**Protein composition of roots and hypocotyls of an unflooded flooding-tolerant soybean mutant line (rows 1–240 of 5534)**

This mutant line came from gamma-ray mutagenesis of the soybean cultivar Enrei. It was selected for better growth under flooding and then crossed back to Enrei to remove unrelated mutations. Roots with the hypocotyl attached were taken from 4-day-old seedlings grown in silica sand without flooding.

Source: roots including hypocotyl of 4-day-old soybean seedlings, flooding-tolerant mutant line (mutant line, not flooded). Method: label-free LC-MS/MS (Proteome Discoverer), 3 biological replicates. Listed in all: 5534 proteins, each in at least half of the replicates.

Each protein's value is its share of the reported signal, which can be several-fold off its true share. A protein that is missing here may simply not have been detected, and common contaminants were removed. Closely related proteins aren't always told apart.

LOXB1 (Lipoxygenase): 3.8%; LOX1.4 (Seed linoleate 9S-lipoxygenase): 2.4%; VSPB (Stem 31 kDa glycoprotein): 2.2%; LOC547643 (5-methyltetrahydropteroyltriglutamate--homocysteine S-methyltransferase): 2%; Ti-b (Kunitz trypsin inhibitor): 1.5%; B3TDK4 (Lipoxygenase): 1.3%; GLYMA_07G014500 (Stem 28 kDa glycoprotein): 0.96%; GLYMA_17G019300 (Amine oxidase): 0.92%; GLYMA_04G193500 (Glyceraldehyde-3-phosphate dehydrogenase): 0.91%; LOC100798849 (Tubulin beta chain): 0.82%; LOC100777767 (Uncharacterized protein): 0.81%; LOC100804251 (Tr-type G domain-containing protein): 0.81%; LOC100789705 (ATP synthase subunit beta): 0.8%; GLYMA_17G045800 (Sucrose synthase): 0.71%; LOC100807416 (HATPase_c domain-containing protein): 0.62%; LOC100783037 (Beta-glucosidase): 0.61%; Lx3 (Lipoxygenase): 0.59%; LOC100786939 (Adenosylhomocysteinase): 0.58%; LOC100815417 (Serine hydroxymethyltransferase): 0.57%; LOC547931 (Beta-amylase): 0.57%; Mdh1 (Malate dehydrogenase): 0.49%.
C6T898 (Tubulin alpha chain): 0.47%; LOC100811402 (Malate dehydrogenase): 0.47%; apx2 (L-ascorbate peroxidase): 0.44%; LOC100782096 (Malic enzyme): 0.43%; BADH1 (Betaine aldehyde dehydrogenase): 0.43%; LOC100807341 (Actin): 0.43%; ATPA (ATP synthase subunit alpha, mitochondrial): 0.41%; LOC100790112 (UTP--glucose-1-phosphate uridylyltransferase): 0.4%; Q38IW8 (Triosephosphate isomerase): 0.39%; GLYMA_19G190900 (Phosphopyruvate hydratase): 0.38%; C6SXS9 (Dehydroascorbate reductase): 0.37%; GLYMA_13G347800 (Lipoxygenase): 0.35%; LOC100814192 (PfkB domain-containing protein): 0.33%; LOC100806761 (Sucrose synthase): 0.32%; GLYMA_14G176900 (14_3_3 domain-containing protein): 0.32%; Q03773 (Glucan endo-1,3-beta-glucosidase): 0.32%; LOC100789942 (ADP/ATP translocase): 0.32%; GLYMA_14G189400 (Fructose-bisphosphate aldolase): 0.31%; Gm (Protein disulfide-isomerase): 0.3%; GLYMA_08G165400 (Phosphoglycerate kinase): 0.29%; LOC100791603 (Cell division cycle protein 48 homolog): 0.29%.
LOC100820546 (Chaperonin CPN60-2, mitochondrial): 0.29%; LOC100794734 (Phosphoglycerate mutase (2,3-diphosphoglycerate-independent)): 0.29%; LOC100786617 (Clathrin heavy chain): 0.28%; LOX2 (Lipoxygenase): 0.28%; LOC100818028 (Transketolase): 0.28%; GLYMA_13G293500 (FAS1 domain-containing protein): 0.27%; LOC100796117 (Malic enzyme): 0.27%; LOC100801918 (Alcohol dehydrogenase 1): 0.27%; GLYMA_15G218900 (Bet_v_1 domain-containing protein): 0.26%; LOC100779764 (Ribos_L4_asso_C domain-containing protein): 0.26%; ALDH7B2 (Aldedh domain-containing protein): 0.26%; LOC100787058 (Tubulin alpha chain): 0.26%; LOC100781525 (Tubulin beta chain): 0.26%; LOC547838 (Uncharacterized protein): 0.26%; LOC100819937 (Peroxidase): 0.25%; LOC100802789 (Phosphoglucomutase (alpha-D-glucose-1,6-bisphosphate-dependent)): 0.25%; LOC100785429 (Elongation factor 1-alpha): 0.24%; LOC100795933 (Phosphoglycerate kinase): 0.24%; LOC100788017 (UDP-arabinopyranose mutase): 0.22%; LOC100788218 (RNA helicase): 0.22%; LOC100803962 (UDP-glucose 6-dehydrogenase): 0.22%.
GLYMA_07G020000 (Ribosomal protein L30 ferredoxin-like fold domain-containing protein): 0.22%; LOC548082 (Glutamine synthetase): 0.22%; LOC100794803 (Aconitate hydratase): 0.22%; GAD (Glutamate decarboxylase): 0.22%; Q39839 (Nucleoside diphosphate kinase 1): 0.21%; rbcL (Ribulose bisphosphate carboxylase large chain): 0.21%; GLYMA_12G161300 (Phosphoenolpyruvate carboxylase): 0.21%; EF1Bgamma2 (EF1Bgamma class glutathione S-transferase): 0.2%; LOC100779976 (HATPase_c domain-containing protein): 0.2%; GLYMA_08G211700 (Phospholipase D): 0.2%; KTI-3 (Putative Kunitz trypsin protease inhibitor): 0.2%; GLYMA_08G224400 (V-ATPase 69 kDa subunit): 0.19%; apx1 (L-ascorbate peroxidase): 0.19%; LOC100787994 (S-adenosylmethionine synthase): 0.19%; LOC100809096 (S5 DRBM domain-containing protein): 0.19%; GLYMA_20G167600 (40S ribosomal protein S18): 0.19%; LOC100782073 (Methylenetetrahydrofolate reductase): 0.19%; LOC100805318 (40S ribosomal protein SA): 0.19%; GLYMA_14G211000 (Isocitrate dehydrogenase): 0.19%; LOC100811336 (40S ribosomal protein S4): 0.18%; GLYMA_04G080700 (Aspartate aminotransferase): 0.18%.
LOC100778205 (WD_REPEATS_REGION domain-containing protein): 0.18%; LOC100814088 (Vacuolar proton pump subunit B): 0.18%; GLYMA_13G144800 (Adenosine kinase): 0.18%; EU4 (Urease): 0.18%; LOC100795412 (Peroxidase): 0.18%; RBCS (Ribulose bisphosphate carboxylase small chain): 0.18%; LOC100789420 (Cupin type-1 domain-containing protein): 0.17%; GLYMA_05G167800 (Guanosine nucleotide diphosphate dissociation inhibitor): 0.17%; LOC100306021 (ADP-ribosylation factor): 0.17%; LOC100800659 (Alpha-1,4 glucan phosphorylase): 0.17%; LOC100787686 (CYTOSOL_AP domain-containing protein): 0.17%; LOC100799605 (FAS1 domain-containing protein): 0.17%; LOC100806786 (50S ribosomal protein L3): 0.16%; LOC100778196 (Ig-like domain-containing protein): 0.16%; LOC100799921 (Ketol-acid reductoisomerase): 0.16%; LOC100795745 (ATP citrate synthase): 0.16%; GLYMA_16G043500 (Apyrase): 0.16%; LOC100819369 (RuBisCO large subunit-binding protein subunit beta, chloroplastic): 0.16%; ANNEXIN (Annexin): 0.16%; OAS-TL1 (Cysteine synthase): 0.16%; LOC100806281 (Epimerase domain-containing protein): 0.16%.
LOC100527579 (Ubiquitin): 0.15%; GLYMA_14G195000 (Asparagine synthetase [glutamine-hydrolyzing]): 0.15%; LOC100499625 (Aconitate hydratase): 0.15%; GLYMA_08G200000 (Acid phosphatase): 0.15%; LOC100812768 (Inositol methyltransferase): 0.15%; LOC100500084 (Pyr_redox_2 domain-containing protein): 0.15%; GLYMA_13G267900 (Uncharacterized protein): 0.15%; GLYMA_05G052300 (Ribosomal protein S13): 0.15%; LOC100796103 (6-phosphogluconate dehydrogenase, decarboxylating): 0.15%; G3E7M5 (Putative rubisco subunit binding-protein alpha subunit): 0.14%; LOC100789000 (Actin): 0.14%; ELF1B (EF1_GNE domain-containing protein): 0.14%; LEA-1 (Late-embryogenesis abundant protein 1): 0.14%; PM34 (Seed maturation protein PM34): 0.14%; LOC100802766 (Ribonuclease): 0.14%; LOC100777078 (26S proteasome non-ATPase regulatory subunit 2 homolog): 0.14%; LOC100499848 (Bet_v_1 domain-containing protein): 0.14%; GLYMA_07G006900 (Lipoxygenase): 0.14%; GLYMA_13G199800 (Annexin): 0.14%; LOC100777482 (60S acidic ribosomal protein P0): 0.14%; LOC100801379 (GTP-binding nuclear protein): 0.13%.
LOC100807267 (Transaldolase): 0.13%; GLYMA_02G222400 (Fructose-bisphosphate aldolase): 0.13%; BADH2 (Betaine aldehyde dehydrogenase): 0.13%; GLYMA_03G028000 (arginase): 0.13%; CHI1A (Chalcone--flavanone isomerase 1A): 0.13%; LOC100811084 (Phosphopyruvate hydratase): 0.13%; LOC100813273 (40S ribosomal protein S3a): 0.13%; ALDH2B8 (Aldedh domain-containing protein): 0.13%; GLYMA_09G044200 (TCTP domain-containing protein): 0.13%; LOC100802045 (Sucrose synthase): 0.13%; LOC100792883 (Uncharacterized protein): 0.13%; LOC100809668 (PKS_ER domain-containing protein): 0.13%; LOC100527742 (Trypsin inhibitor 26 kDa isoform): 0.13%; C6TGZ9 (Actin): 0.12%; H4 (G.max mRNA from stress-induced gene (H4)): 0.12%; LOC100820325 (Benzyl alcohol O-benzoyltransferase): 0.12%; LOC100784434 (Phospholipase D): 0.12%; C6SXH6 (Eukaryotic translation initiation factor 5A): 0.12%; LOC100800863 (Pyrophosphate--fructose 6-phosphate 1-phosphotransferase subunit alpha): 0.12%; C6T193 (S4 RNA-binding domain-containing protein): 0.12%; LOC100803239 (Ribosomal_S7 domain-containing protein): 0.12%.
LOC100807342 (Glyceraldehyde-3-phosphate dehydrogenase): 0.12%; GLYMA_12G064000 (Uncharacterized protein): 0.12%; LOC100499737 (KH type-2 domain-containing protein): 0.12%; C6TEN8 (Folate gamma-glutamyl hydrolase): 0.12%; LOC100809384 (Uncharacterized protein): 0.12%; GmCHR5 (Chalcone reductase): 0.12%; GLYMA_15G038100 (Triose-phosphate isomerase): 0.12%; LOC100798235 (Tripeptidyl-peptidase II): 0.12%; P26690 (NAD(P)H-dependent 6'-deoxychalcone synthase): 0.12%; C6TB70 (Peroxiredoxin): 0.12%; LOC100795875 (Uncharacterized protein): 0.11%; LOC100794318 (Carboxypeptidase): 0.11%; LOC547523 (Ferric leghemoglobin reductase-2): 0.11%; LOC100816898 (Tubulin beta chain): 0.11%; C6T0C7 (Uncharacterized protein): 0.11%; LOC100794780 (CCT-beta): 0.11%; LOC100800698 (Stromal 70 kDa heat shock-related protein, chloroplastic): 0.11%; LOC100127411 (Profilin): 0.11%; LOC100788703 (Uncharacterized protein): 0.11%; GLYMA_15G095300 (40S ribosomal protein S14): 0.11%; GLYMA_17G186600 (Elongation factor 1-alpha): 0.11%.
GLYMA_12G039900 (Nascent polypeptide-associated complex subunit beta): 0.11%; LOC100819843 (NAD(P)-bd_dom domain-containing protein): 0.11%; LOC100793494 (CCT-theta): 0.11%; LOC100789362 (Coatomer subunit gamma): 0.11%; LOC100778658 (Acetyl-CoA carboxylase): 0.11%; GLYMA_05G209200 (Puromycin-sensitive aminopeptidase): 0.11%; LOC100805702 (Cysteine proteinase): 0.1%; LOC100782355 (Uncharacterized protein): 0.1%; GLYMA_11G146300 (60S ribosomal protein L12): 0.1%; atpB (ATP synthase subunit beta, chloroplastic): 0.1%; LOC100786978 (Transket_pyr domain-containing protein): 0.1%; LOC100780377 (Peptidase_M3 domain-containing protein): 0.1%; LOC100811209 (Uncharacterized protein): 0.099%; LOC100794066 (UTP--glucose-1-phosphate uridylyltransferase): 0.099%; LOC100305687 (40S ribosomal protein S12): 0.098%; LOC100804119 (DUF642 domain-containing protein): 0.098%; C6SY19 (S10_plectin domain-containing protein): 0.098%; LOC100776541 (5-methyltetrahydropteroyltriglutamate--homocysteine S-methyltransferase): 0.097%; LOC100784112 (Malic enzyme): 0.097%; LOC100817464 (Thioredoxin domain-containing protein): 0.095%; AlaAT1 (Alanine aminotransferase 1): 0.095%.
GLYMA_06G317400 (60S ribosomal protein L11): 0.095%; LOC100777196 (Ribosomal_L16 domain-containing protein): 0.095%; LOC100785668 (Ribosomal_L18_c domain-containing protein): 0.095%; GLYMA_09G192800 (Glutaredoxin-dependent peroxiredoxin): 0.095%; GLYMA_08G150400 (Beta-glucosidase): 0.094%; LOC100777553 (mitochondrial processing peptidase): 0.094%; LOC100797606 (Formate dehydrogenase, mitochondrial): 0.094%; LOC100816984 (Dehydrin): 0.093%; LOC100802271 (Pyruvate kinase): 0.093%; LOC100792750 (Glycerophosphodiester phosphodiesterase): 0.093%; GLYMA_11G098700 (Peptidyl-prolyl cis-trans isomerase): 0.093%; HSP90-1 (HSP90-1): 0.092%; LOC100803358 (Lipoxygenase): 0.091%; C6SVY4 (Uncharacterized protein): 0.091%; LOC100798079 (3-hydroxyacyl-CoA dehydrogenase): 0.091%; GLYMA_05G000700 (Pyruvate kinase): 0.091%; C6T5K7 (Ribosomal_L2_C domain-containing protein): 0.09%; CAT5 (Catalase): 0.089%; GAPC1 (Glyceraldehyde-3-phosphate dehydrogenase): 0.089%; LOC100811946 (T-complex protein 1 subunit zeta): 0.088%; LOC100799487 (Beta-fructofuranosidase): 0.088%.
CYP2 (Peptidyl-prolyl cis-trans isomerase 2): 0.087%; TENA_E (Probable bifunctional TENA-E protein): 0.087%; LOC100808580 (Ribosomal protein): 0.087%; LOC100802732 (Fructose-bisphosphate aldolase): 0.085%; GLYMA_09G004300 (Lactoylglutathione lyase): 0.085%; GLYMA_19G114500 (5-methyltetrahydropteroyltriglutamate--homocysteine S-methyltransferase): 0.085%; GLYMA_04G226900 (Large ribosomal subunit protein uL6 alpha-beta domain-containing protein): 0.085%; LOC100812952 (Serine hydroxymethyltransferase): 0.084%; C6SY42 (EF1_GNE domain-containing protein): 0.084%; LOC100777928 (Uncharacterized protein): 0.082%; LOC100819264 (D-3-phosphoglycerate dehydrogenase): 0.081%; LOC100796147 (Proteasome subunit alpha type): 0.081%; LOC100777627 (EF1_GNE domain-containing protein): 0.08%; GLYMA_12G182800 (Uncharacterized protein): 0.08%; GLYMA_16G073600 (PKS_ER domain-containing protein): 0.08%; GLYMA_06G005100 (Peptidyl-prolyl cis-trans isomerase): 0.08%; GLYMA_07G198600 (40S ribosomal protein S6): 0.08%; GLYMA_07G214700 (caffeoyl-CoA O-methyltransferase): 0.08%; GLYMA_19G232100 (Ribosomal_L18e/L15P domain-containing protein): 0.079%; LOC100814039 (Heat shock 70 kDa protein, mitochondrial): 0.078%; GSTU30 (glutathione transferase): 0.078%.
GLYMA_02G014000 (Protein disulfide-isomerase): 0.078%; LOC100804429 (Pyrophosphate--fructose 6-phosphate 1-phosphotransferase subunit beta): 0.077%; LOC100799108 (Proteasome subunit alpha type): 0.077%; GLYMA_20G024800 (Pyruvate kinase): 0.077%; LOC100819609 (60S ribosomal protein L7a): 0.077%; LOC100802469 (Coatomer subunit beta): 0.077%; LOC100789057 (NAD(P)H dehydrogenase (quinone)): 0.077%; LOC100804924 (Protein disulfide-isomerase): 0.077%; LOC100791502 (Flavonoid 3'-monooxygenase): 0.077%.

The most abundant proteins closely resemble those of the parent cultivar. Lipoxygenases, the stem 31 and 28 kDa vegetative storage glycoproteins and Kunitz trypsin inhibitor sit at the top, with glycolytic and mitochondrial energy enzymes close behind.